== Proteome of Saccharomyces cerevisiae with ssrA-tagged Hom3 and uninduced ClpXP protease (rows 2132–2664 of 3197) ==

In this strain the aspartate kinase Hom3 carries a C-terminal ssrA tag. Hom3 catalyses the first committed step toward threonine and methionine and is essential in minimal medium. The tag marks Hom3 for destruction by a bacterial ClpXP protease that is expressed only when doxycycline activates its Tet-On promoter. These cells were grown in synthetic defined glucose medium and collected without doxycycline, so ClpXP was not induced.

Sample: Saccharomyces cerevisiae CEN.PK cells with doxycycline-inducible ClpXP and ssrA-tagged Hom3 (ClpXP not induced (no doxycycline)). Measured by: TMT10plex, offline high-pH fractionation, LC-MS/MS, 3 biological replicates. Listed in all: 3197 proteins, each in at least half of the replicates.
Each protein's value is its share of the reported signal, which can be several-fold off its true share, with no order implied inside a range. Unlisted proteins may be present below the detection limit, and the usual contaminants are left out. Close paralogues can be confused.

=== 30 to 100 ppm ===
Gene name,Description
ACB1,Acyl-CoA-binding protein
ADD37,Alpha1-proteinase inhibitor-degradation deficient protein 37
ADH5,Alcohol dehydrogenase 5
ADI1,Acireductone dioxygenase
AEP1,"ATPase expression protein 1, mitochondrial"
AFG1,Protein AFG1
AFT1,Iron-regulated transcriptional activator AFT1
AGP1,General amino acid permease AGP1
AI1,Putative COX1/OXI3 intron 1 protein
AIM10,"Probable proline--tRNA ligase, mitochondrial"
AIM14,Probable metalloreductase AIM14
AIM17,Probable oxidoreductase AIM17
AIM19,"Altered inheritance of mitochondria protein 19, mitochondrial"
AIM23,"Altered inheritance of mitochondria protein 23, mitochondrial"
AIM36,"Altered inheritance of mitochondria protein 36, mitochondrial"
AIM39,"Altered inheritance of mitochondria protein 39, mitochondrial"
AIM45,"Probable electron transfer flavoprotein subunit alpha, mitochondrial"
AIM9,"Altered inheritance of mitochondria protein 9, mitochondrial"
AIR1,Protein AIR1
AKL1,Serine/threonine-protein kinase AKL1
ALG12,"Dol-P-Man:Man(7)GlcNAc(2)-PP-Dol alpha-1,6-mannosyltransferase"
ALG14,UDP-N-acetylglucosamine transferase subunit ALG14
ALG2,"Alpha-1,3/1,6-mannosyltransferase ALG2"
ALG3,"Dol-P-Man:Man(5)GlcNAc(2)-PP-Dol alpha-1,3-mannosyltransferase"
ALG9,"Alpha-1,2-mannosyltransferase ALG9"
ALK1,Serine/threonine-protein kinase Haspin homolog ALK1
APA1,Protein APA1
APM3,AP-3 complex subunit mu
APM4,AP-2 complex subunit mu
APQ12,Nuclear membrane organization protein APQ12
ARA1,D-arabinose dehydrogenase [NAD(P)+] heavy chain
ARG2,"Amino-acid acetyltransferase, mitochondrial"
ARL3,ADP-ribosylation factor-like protein 3
ARN1,Siderophore iron transporter ARN1
ARO80,Transcriptional activator ARO80
ART5,Arrestin-related trafficking adapter 5
ATE1,Arginyl-tRNA--protein transferase 1
ATG11,Autophagy-related protein 11
ATG20,Autophagy-related protein 20
ATG44,Mitofissin
ATP11,"Protein ATP11, mitochondrial"
ATP12,"Protein ATP12, mitochondrial"
ATP15,"ATP synthase subunit epsilon, mitochondrial"
ATP6,ATP synthase subunit a
ATR1,Aminotriazole resistance protein
ATX2,Metal homeostasis factor ATX2
AVL9,Late secretory pathway protein AVL9
AVT4,Vacuolar amino acid transporter 4
AXL1,Putative protease AXL1
BAS1,Myb-like DNA-binding protein BAS1
BEM3,GTPase-activating protein BEM3
BNA2,"Indoleamine 2,3-dioxygenase"
BNR1,BNI1-related protein 1
BRF1,Transcription factor IIIB 70 kDa subunit
BRR1,Pre-mRNA-splicing factor BRR1
BTT1,Nascent polypeptide-associated complex subunit beta-2
BUD4,Bud site selection protein 4
BZZ1,Protein BZZ1
CAC2,Chromatin assembly factor 1 subunit B
CAF20,Cap-associated protein CAF20
CAK1,Serine/threonine-protein kinase CAK1
CAX4,Dolichyldiphosphatase
CBT1,Cytochrome b termination protein 1
CCC1,Protein CCC1
CCH1,Calcium-channel protein CCH1
CCS1,Superoxide dismutase 1 copper chaperone
CCZ1,Vacuolar fusion protein CCZ1
CDC31,Cell division control protein 31
CDC45,Cell division control protein 45
CIN1,Chromosome instability protein 1
CIR2,"Probable electron transfer flavoprotein-ubiquinone oxidoreductase, mitochondrial"
CKB2,Casein kinase II subunit beta'
CMR1,DNA damage-binding protein CMR1
COA1,Cytochrome c oxidase assembly factor 1
COG2,Conserved oligomeric Golgi complex subunit 2
COG4,Conserved oligomeric Golgi complex subunit 4
COQ1,"Hexaprenyl pyrophosphate synthase, mitochondrial"
COQ11,MIOREX complex component 2
COT1,Vacuolar zinc transporter COT1
COX11,"Cytochrome c oxidase assembly protein COX11, mitochondrial"
COX20,"Cytochrome c oxidase assembly protein COX20, mitochondrial"
CPR2,Peptidyl-prolyl cis-trans isomerase B
CPR8,Peptidyl-prolyl cis-trans isomerase CYP8
CRM2,Homeostatic regulator of DAG
CST6,ATF/CREB activator 2
CTF18,Chromosome transmission fidelity protein 18
CTF19,Inner kinetochore subunit CTF19
CTI6,Histone deacetylase complex subunit CTI6
CWC27,Peptidyl-prolyl isomerase CWC27
CYC8,General transcriptional corepressor CYC8
CYT1,"Cytochrome c1, heme protein, mitochondrial"
DAL5,Allantoate permease
DAS1,F-box protein DAS1
DFM1,DER1-like family member protein 1
DGK1,CTP-dependent diacylglycerol kinase 1
DIA2,Protein DIA2
DIE2,"Dol-P-Glc:Glc(2)Man(9)GlcNAc(2)-PP-Dol alpha-1,2-glucosyltransferase"
DLD2,D-2-hydroxyglutarate--pyruvate transhydrogenase DLD2
DMA1,E3 ubiquitin-protein ligase DMA1
DMA2,E3 ubiquitin-protein ligase DMA2
DPB2,DNA polymerase epsilon subunit B
DRN1,CWF19-like protein DRN1
DUS4,tRNA-dihydrouridine(20a/20b) synthase [NAD(P)+]
EAR1,Protein EAR1
ECM25,Protein ECM25
ECM38,Glutathione hydrolase proenzyme
ECM5,Protein ECM5
EMC4,ER membrane protein complex subunit 4
EMC5,ER membrane protein complex subunit 5
ENT4,Epsin-4
EOS1,N-glycosylation protein EOS1
ERD1,Protein ERD1
ESL2,EST/SMG-like protein 2
ESP1,Separin
EXP1,ER export of PMA1 protein 1
FAB1,1-phosphatidylinositol 3-phosphate 5-kinase FAB1
FAL1,ATP-dependent RNA helicase FAL1
FAU1,5-formyltetrahydrofolate cyclo-ligase
FCF1,rRNA-processing protein FCF1
FET4,Low-affinity Fe(2+) transport protein
FHL1,Pre-rRNA-processing protein FHL1
FIG4,Polyphosphoinositide phosphatase
FMP41,"Oxaloacetate tautomerase FMP41, mitochondrial"
FRE4,Ferric reductase transmembrane component 4
FRE5,Ferric reductase transmembrane component 5
FRS2,Phenylalanine--tRNA ligase alpha subunit
FSH1,Family of serine hydrolases 1
FUN26,Nucleoside transporter FUN26
GAL11,Mediator of RNA polymerase II transcription subunit 15
GCD1,Translation initiation factor eIF2B subunit gamma
GIP3,GLC7-interacting protein 3
GLG2,Glycogenin-2
GLK1,Glucokinase-1
GPB1,Guanine nucleotide-binding protein subunit beta 1
GPD2,"Glycerol-3-phosphate dehydrogenase [NAD(+)] 2, mitochondrial"
GPI16,GPI transamidase component GPI16
GPX2,Glutathione peroxidase-like peroxiredoxin 2
GRH1,GRASP65 homolog protein 1
GRS2,Glycine--tRNA ligase 2
GRX1,Glutaredoxin-1
GRX2,Glutaredoxin-2
GRX7,Monothiol glutaredoxin-7
GSC2,"1,3-beta-glucan synthase component GSC2"
GWT1,GPI-anchored wall transfer protein 1
GYL1,Probable GTPase-activating protein GYL1
HCH1,Hsp90 co-chaperone HCH1
HDA1,Histone deacetylase HDA1
HEM4,Uroporphyrinogen-III synthase
HER2,"Glutamyl-tRNA(Gln) amidotransferase subunit A, mitochondrial"
HIR3,Histone transcription regulator 3
HIS2,Histidinol-phosphatase
HMF1,Protein HMF1
HMG2,3-hydroxy-3-methylglutaryl-coenzyme A reductase 2
HNM1,Choline transporter
HNT1,Adenosine 5'-monophosphoramidase HNT1
HOT13,Helper of Tim protein 13
HRD3,ERAD-associated E3 ubiquitin-protein ligase component HRD3
HRK1,Serine/threonine-protein kinase HRK1
HRP1,Nuclear polyadenylated RNA-binding protein 4
HSL7,Protein arginine N-methyltransferase HSL7
HSP30,30 kDa heat shock protein
HSV2,SVP1-like protein 2
ICP55,Intermediate cleaving peptidase 55
ILV6,"Acetolactate synthase small subunit, mitochondrial"
IMD2,Inosine-5'-monophosphate dehydrogenase 2
IML2,Inclusion body clearance protein IML2
INA22,Inner membrane assembly complex subunit 22
INP51,"Phosphatidylinositol 4,5-bisphosphate 5-phosphatase INP51"
IOC3,ISWI one complex protein 3
IRC20,Uncharacterized ATP-dependent helicase IRC20
IRC5,Uncharacterized ATP-dependent helicase IRC5
IRE1,Serine/threonine-protein kinase/endoribonuclease IRE1
ISA1,Iron-sulfur assembly protein 1
ISC1,Inositol phosphosphingolipids phospholipase C
ISN1,IMP-specific 5'-nucleotidase 1
ISY1,Pre-mRNA-splicing factor ISY1
IZH1,ADIPOR-like receptor IZH1
JIP4,Uncharacterized protein JIP4
KAE1,tRNA N6-adenosine threonylcarbamoyltransferase
KAP104,Importin subunit beta-2
KAP122,Importin beta-like protein KAP122
KCC4,Probable serine/threonine-protein kinase KCC4
KEI1,Inositol phosphorylceramide synthase regulatory subunit KEI1
KIC1,Serine/threonine-protein kinase KIC1
KIN2,Serine/threonine-protein kinase KIN2
KOG1,Target of rapamycin complex 1 subunit KOG1
KSP1,Serine/threonine-protein kinase KSP1
LAA2,Clathrin adapter accessory protein LAA2
LAM1,Membrane-anchored lipid-binding protein LAM1
LAM5,Membrane-anchored lipid-binding protein LAM5
LAS17,Proline-rich protein LAS17
LCD1,DNA damage checkpoint protein LCD1
LCP5,U3 small nucleolar ribonucleoprotein protein LCP5
LDB19,Protein LDB19
LDO16,Lipid droplet organization protein LDO16
LEO1,RNA polymerase-associated protein LEO1
LMO1,ELMO family protein LMO1
LRG1,Rho-GTPase-activating protein LRG1
LRS4,Monopolin complex subunit LRS4
LSB5,LAS seventeen-binding protein 5
LST8,Target of rapamycin complex subunit LST8
LUC7,Protein LUC7
LYS14,Lysine biosynthesis regulatory protein LYS14
MAS1,Mitochondrial-processing peptidase subunit beta
MAS2,Mitochondrial-processing peptidase subunit alpha
MCP1,Mitochondrial adapter protein MCP1
MDG1,Signal transduction protein MDG1
MET30,F-box protein MET30
MEX67,mRNA export factor MEX67
MGR1,Mitochondrial inner membrane i-AAA protease supercomplex subunit MGR1
MIC19,MICOS complex subunit MIC19
MIG2,Regulatory protein MIG2
MIT1,Transcriptional regulator MIT1
MKK1,MAP kinase kinase MKK1/SSP32
MLH1,DNA mismatch repair protein MLH1
MLH2,DNA mismatch repair protein MLH2
MNN11,"Probable alpha-1,6-mannosyltransferase MNN11"
MNT3,"Alpha-1,3-mannosyltransferase MNT3"
MON1,Vacuolar fusion protein MON1
MPA43,Protein MPA43
MPE1,Protein MPE1
MPO1,2-hydroxy-palmitic acid dioxygenase MPO1
MPS2,Monopolar spindle protein 2
MPT5,Suppressor protein MPT5
MRH1,Protein MRH1
MRL1,Mannose 6-phosphate receptor-like protein 1
MRM1,"rRNA methyltransferase 1, mitochondrial"
MRP10,Small ribosomal subunit protein mS37
MRPL3,Large ribosomal subunit protein mL44
MRPS9,Small ribosomal subunit protein uS9m
MRS6,Rab proteins geranylgeranyltransferase component A
MRX10,MIOREX complex component 10
MRX9,MIOREX complex component 9
MSF1,"Phenylalanine--tRNA ligase, mitochondrial"
MSP1,Outer mitochondrial transmembrane helix translocase
MSS4,Phosphatidylinositol 4-phosphate 5-kinase MSS4
MST28,Multicopy suppressor of SEC21 protein 28
MSW1,"Tryptophan--tRNA ligase, mitochondrial"
MTM1,Mitochondrial carrier protein MTM1
MUB1,MYND-type zinc finger protein MUB1
MUD1,U1 small nuclear ribonucleoprotein A
MUK1,Protein MUK1
NAR1,Cytosolic Fe-S cluster assembly factor NAR1
NBP1,NAP1-binding protein
NCE102,Non-classical export protein 2
NCS2,Cytoplasmic tRNA 2-thiolation protein 2
NDC80,Kinetochore protein NDC80
NHA1,Na(+)/H(+) antiporter
NMA2,Nicotinamide/nicotinic acid mononucleotide adenylyltransferase 2
NNR2,ATP-dependent (S)-NAD(P)H-hydrate dehydratase
NPR2,Nitrogen permease regulator 2
NRD1,Protein NRD1
NST1,Stress response protein NST1
NUC1,Mitochondrial nuclease
NUP100,Nucleoporin NUP100/NSP100
NUP53,Nucleoporin NUP53
NUP60,Nucleoporin NUP60
NUP85,Nucleoporin NUP85
NVJ1,Nucleus-vacuole junction protein 1
OAF3,Oleate activated transcription factor 3
OCA2,Tyrosine-protein phosphatase-like protein OCA2
OCA4,Protein OCA4
OKP1,Inner kinetochore subunit OKP1
ORC2,Origin recognition complex subunit 2
ORT1,Mitochondrial ornithine transporter 1
OSW7,Outer spore wall protein 7
PBP4,Protein PBP4
PBY1,Probable tubulin--tyrosine ligase PBY1
PCF11,Protein PCF11
PCK1,Phosphoenolpyruvate carboxykinase (ATP)
PDB1,"Pyruvate dehydrogenase E1 component subunit beta, mitochondrial"
PDE1,"3',5'-cyclic-nucleotide phosphodiesterase 1"
PDP3,NuA3 HAT complex component PDP3
PEP12,Syntaxin PEP12
PET8,Putative mitochondrial carrier protein PET8
PEX31,Peroxisomal membrane protein PEX31
PEX8,Peroxisomal biogenesis factor 8
PFA4,Palmitoyltransferase PFA4
PFK26,6-phosphofructo-2-kinase 1
PFY1,Profilin
PHO4,Phosphate system positive regulatory protein PHO4
PHO81,Phosphate system positive regulatory protein PHO81
PKH3,Serine/threonine-protein kinase PKH3
PKR1,V-type ATPase assembly factor PKR1
PLP1,Phosducin-like protein 1
PLP2,Phosducin-like protein 2
PMT3,Dolichyl-phosphate-mannose--protein mannosyltransferase 3
PMT7,Probable dolichyl-phosphate-mannose--protein mannosyltransferase 7
PNS1,Protein PNS1
POF1,Nicotinamide mononucleotide adenylyltransferase
POL12,DNA polymerase alpha subunit B
PPM2,tRNA wybutosine-synthesizing protein 4
PPN1,Endopolyphosphatase
PRP3,U4/U6 small nuclear ribonucleoprotein PRP3
PRP38,Pre-mRNA-splicing factor 38
PRP40,Pre-mRNA-processing protein PRP40
PRP5,Pre-mRNA-processing ATP-dependent RNA helicase PRP5
PSD2,Phosphatidylserine decarboxylase proenzyme 2
PSE1,Importin subunit beta-3
PSK1,Serine/threonine-protein kinase PSK1
PTC3,Protein phosphatase 2C homolog 3
PTH2,Peptidyl-tRNA hydrolase 2
PTK1,Serine/threonine-protein kinase PTK1/STK1
PUP3,Proteasome subunit beta type-3
PUS9,"tRNA pseudouridine(32) synthase, mitochondrial"
PUT3,Proline utilization trans-activator
PWP1,Periodic tryptophan protein 1
QCR10,"Cytochrome b-c1 complex subunit 10, mitochondrial"
RAD14,DNA repair protein RAD14
RAD2,DNA repair protein RAD2
RAD30,DNA polymerase eta
RAD4,DNA repair protein RAD4
RAD5,DNA repair protein RAD5
RAD7,DNA repair protein RAD7
RAD9,DNA repair protein RAD9
RAF1,Trans-acting factor D
RAI1,Decapping nuclease RAI1
RAS2,Ras-like protein 2
RAV1,Regulator of V-ATPase in vacuolar membrane protein 1
RBL2,Tubulin-specific chaperone A
RCO1,Transcriptional regulatory protein RCO1
RDL2,"Thiosulfate sulfurtransferase RDL2, mitochondrial"
RDS3,Pre-mRNA-splicing factor RDS3
REF2,RNA end formation protein 2
REP2,Partitioning protein REP2
REX3,RNA exonuclease 3
RFC1,Replication factor C subunit 1
RFT1,Man(5)GlcNAc(2)-PP-dolichol translocation protein RFT1
RGA2,Rho-type GTPase-activating protein 2
RGD2,Rho-GTPase-activating protein RGD2
RGI1,Respiratory growth induced protein 1
RGP1,Guanine nucleotide exchange factor subunit RGP1
RIB3,"3,4-dihydroxy-2-butanone 4-phosphate synthase"
RKM2,Ribosomal lysine N-methyltransferase 2
RLF2,Chromatin assembly factor 1 subunit A
RMP1,Ribonuclease MRP protein subunit RMP1
RNH201,Ribonuclease H2 subunit A
RNH70,RNA exonuclease 1
ROM2,RHO1 GDP-GTP exchange protein 2
RPB7,DNA-directed RNA polymerase II subunit RPB7
RPB8,"DNA-directed RNA polymerases I, II, and III subunit RPABC3"
RPC10,"DNA-directed RNA polymerases I, II, and III subunit RPABC4"
RPD3,Histone deacetylase RPD3
RPL15B,Large ribosomal subunit protein eL15B
RPL8A,Large ribosomal subunit protein eL8A
RPN11,Ubiquitin carboxyl-terminal hydrolase RPN11
RPP2A,Large ribosomal subunit protein P2A
RPS31,Ubiquitin-ribosomal protein eS31 fusion protein
RRP45,Exosome complex component RRP45
RRP7,Ribosomal RNA-processing protein 7
RSC6,Chromatin structure-remodeling complex protein RSC6
RTC1,Restriction of telomere capping protein 1
RTC3,Restriction of telomere capping protein 3
RTC4,Restriction of telomere capping protein 4
RTK1,Probable serine/threonine-protein kinase RTK1
RTP1,RNA polymerase II assembly factor RTP1
RVS167,Reduced viability upon starvation protein 167
RXT2,Transcriptional regulatory protein RXT2
SAC3,Nuclear mRNA export protein SAC3
SAD1,Pre-mRNA-splicing factor SAD1
SAP1,Protein SAP1
SAP30,Transcriptional regulatory protein SAP30
SAT4,Serine/threonine-protein kinase HAL4/SAT4
SCS7,Ceramide very long chain fatty acid hydroxylase SCS7
SCY1,Protein kinase-like protein SCY1
SDS3,Transcriptional regulatory protein SDS3
SEC2,Rab guanine nucleotide exchange factor SEC2
SEC20,Protein transport protein SEC20
SEC22,Protein transport protein SEC22
SEH1,Nucleoporin SEH1
SET3,SET domain-containing protein 3
SET5,Histone-lysine N-methyltransferase SET5
SFH1,Chromatin structure-remodeling complex subunit SFH1
SHE3,SWI5-dependent HO expression protein 3
SHP1,UBX domain-containing protein 1
SHY1,Cytochrome oxidase assembly protein SHY1
SIP3,Membrane-anchored lipid-binding protein SIP3
SIR3,Regulatory protein SIR3
SIS2,Phosphopantothenoylcysteine decarboxylase subunit SIS2
SKP1,Suppressor of kinetochore protein 1
SKT5,Chitin synthase regulator SKT5
SKY1,Serine/threonine-protein kinase SKY1
SLH1,RQC trigger complex helicase SLH1
SLM2,"Phosphatidylinositol 4,5-bisphosphate-binding protein SLM2"
SLN1,Osmosensing histidine protein kinase SLN1
SLS1,"Sigma-like sequence protein 1, mitochondrial"
SLT2,Mitogen-activated protein kinase SLT2/MPK1
SLY41,Uncharacterized transporter SLY41
SMC6,Structural maintenance of chromosomes protein 6
SMY2,Protein SMY2
SNT1,Probable DNA-binding protein SNT1
SNU23,23 kDa U4/U6.U5 small nuclear ribonucleoprotein component
SNX4,Sorting nexin-4
SOL1,6-phosphogluconolactonase-like protein 1
SOL3,6-phosphogluconolactonase 3
SOV1,"Protein SOV1, mitochondrial"
SPC105,Outer kinetochore KNL1 complex subunit SPC105
SPC42,Spindle pole body component SPC42
SPC98,Spindle pole body component SPC98
SPE1,Ornithine decarboxylase
SPP381,Pre-mRNA-splicing factor SPP381
SPS19,"Peroxisomal 2,4-dienoyl-CoA reductase SPS19 [(3E)-enoyl-CoA-producing]"
SPT2,Protein SPT2
SQS1,Protein SQS1
SRB8,Mediator of RNA polymerase II transcription subunit 12
SRL2,Protein SRL2
SRP21,Signal recognition particle subunit SRP21
SSF1,Ribosome biogenesis protein SSF1
SSL1,General transcription and DNA repair factor IIH subunit SSL1
SSU72,RNA polymerase II subunit A C-terminal domain phosphatase SSU72
SSY5,SPS-sensor serine protease component SSY5
STE12,Protein STE12
STE2,Pheromone alpha factor receptor
STE20,Serine/threonine-protein kinase STE20
SUR1,Mannosyl phosphorylinositol ceramide synthase SUR1
SWI4,Regulatory protein SWI4
SWP1,Dolichyl-diphosphooligosaccharide--protein glycosyltransferase subunit SWP1
SYF2,Pre-mRNA-splicing factor SYF2
SYG1,Protein SYG1
SYO1,Synchronized import protein 1
SYS1,Protein SYS1
TAD1,tRNA-specific adenosine deaminase 1
TAF10,SAGA complex/transcription factor TFIID complex subunit TAF10
TAF11,Transcription initiation factor TFIID subunit 11
TAH18,NADPH-dependent diflavin oxidoreductase 1
TAM41,"Phosphatidate cytidylyltransferase, mitochondrial"
TAZ1,Tafazzin
TBS1,Uncharacterized transcriptional regulatory protein TBS1
TCM62,Mitochondrial chaperone TCM62
TDA3,Putative oxidoreductase TDA3
TDA5,Uncharacterized oxidoreductase TDA5
TFB1,General transcription and DNA repair factor IIH subunit TFB1
TFC6,Transcription factor tau 91 kDa subunit
TGS1,Trimethylguanosine synthase
THI20,Hydroxymethylpyrimidine/phosphomethylpyrimidine kinase THI20
THI6,Thiamine biosynthetic bifunctional enzyme
THP1,Nuclear mRNA export protein THP1
TIM54,Mitochondrial import inner membrane translocase subunit TIM54
TIP20,Protein transport protein TIP20
TMS1,Membrane protein TMS1
TOF2,Topoisomerase 1-associated factor 2
TRF5,Poly(A) RNA polymerase protein 1
TRM13,tRNA:m(4)X modification enzyme TRM13
TRP4,Anthranilate phosphoribosyltransferase
TRS65,Trafficking protein particle complex II-specific subunit 65
TRS85,Trafficking protein particle complex III-specific subunit 85
TRX2,Thioredoxin-2
TRX3,"Thioredoxin-3, mitochondrial"
TSC11,Target of rapamycin complex 2 subunit TSC11
TSR4,20S rRNA accumulation protein 4
TTI1,TEL2-interacting protein 1
TUB1,Tubulin alpha-1 chain
TUL1,Transmembrane E3 ubiquitin-protein ligase 1
TVP18,Golgi apparatus membrane protein TVP18
UAF30,Upstream activation factor subunit UAF30
UBC1,Ubiquitin-conjugating enzyme E2 1
UBC4,Ubiquitin-conjugating enzyme E2 4
UBC7,Ubiquitin-conjugating enzyme E2 7
UBP16,Ubiquitin carboxyl-terminal hydrolase 16
UFE1,Syntaxin UFE1
UGA3,Transcriptional activator protein UGA3
ULS1,ATP-dependent helicase ULS1
UPF3,Nonsense-mediated mRNA decay protein 3
URA10,Orotate phosphoribosyltransferase 2
URN1,Pre-mRNA-splicing factor URN1
USA1,U1 SNP1-associating protein 1
UTP13,U3 small nucleolar RNA-associated protein 13
UTP18,U3 small nucleolar RNA-associated protein 18
UTR1,NAD(+) kinase
VAR1,Small ribosomal subunit protein uS3m
VID28,GID complex subunit 5
VID30,GID complex subunit 1
VMA9,V-type proton ATPase subunit e
VPS21,Vacuolar protein sorting-associated protein 21
VPS3,Vacuolar protein sorting-associated protein 3
VPS34,Phosphatidylinositol 3-kinase VPS34
VPS41,Vacuolar protein sorting-associated protein 41
VPS45,Vacuolar protein sorting-associated protein 45
VPS52,Vacuolar protein sorting-associated protein 52
VTC3,Vacuolar transporter chaperone 3 complex subunit 3
VTC5,Vacuole transporter chaperone complex subunit 5
YAP3,AP-1-like transcription factor YAP3
YBP2,YAP1-binding protein 2
YBR137W,UPF0303 protein YBR137W
YBR242W,5'-deoxynucleotidase YBR242W
YCK1,Casein kinase I homolog 1
YCK3,Casein kinase I homolog 3
YCR023C,Major facilitator superfamily domain-containing protein YCR023C
YCT1,High affinity cysteine transporter
YDR115W,Large ribosomal subunit protein bL34m
YDR222W,SVF1-like protein YDR222W
YDR381C-A,Uncharacterized mitochondrial outer membrane protein YDR381C-A
YEH2,Sterol esterase 2
YEL043W,Uncharacterized protein YEL043W
YFR016C,Uncharacterized protein YFR016C
YGL108C,Uncharacterized protein YGL108C
YGL159W,Uncharacterized protein YGL159W
YGR117C,Uncharacterized protein YGR117C
YGR283C,Putative methyltransferase YGR283C
YHL017W,Uncharacterized membrane protein YHL071W
YHR202W,Uncharacterized protein YHR202W
YIF1,Protein transport protein YIF1
YIM1,Protein YIM1
YIP4,Protein YIP4
YJR039W,Uncharacterized protein YJR039W
YKL018C-A,Uncharacterized protein YKL018C-A
YKL023W,Uncharacterized protein YKL023W
YKL069W,Free methionine-R-sulfoxide reductase
YKR070W,Mitochondrial hydrolase YKR070W
YKR078W,Uncharacterized protein YKR078W
YKU70,ATP-dependent DNA helicase II subunit 1
YLR173W,Putative uncharacterized protein YLR173W
YLR257W,Uncharacterized protein YLR257W
YLR363W-A,Uncharacterized protein YLR363W-A
YME1,Mitochondrial inner membrane i-AAA protease supercomplex subunit YME1
YML020W,Uncharacterized protein YML020W
YMR209C,Uncharacterized protein YMR209C
YMR265C,Uncharacterized protein YMR265C
YND1,Golgi apyrase
YNL095C,Uncharacterized transporter YNL095C
YNR048W,Phospholipid-transporting ATPase accessory subunit CRF1
YOL036W,Uncharacterized protein YOL036W
YOR131C,Uncharacterized hydrolase YOR131C
YPK1,Serine/threonine-protein kinase YPK1
YPK3,Serine/threonine-protein kinase YPK3
YPL109C,"ABC1 family protein YPL109C, mitochondrial"
YPR071W,Uncharacterized membrane protein YPR071W
YPR147C,Lipid droplet-associated triacylglycerol lipase
YRO2,Protein YRO2
YSP2,Membrane-anchored lipid-binding protein YSP2
YTM1,Ribosome biogenesis protein YTM1
YVH1,Tyrosine-protein phosphatase YVH1
ZRG17,Protein ZRG17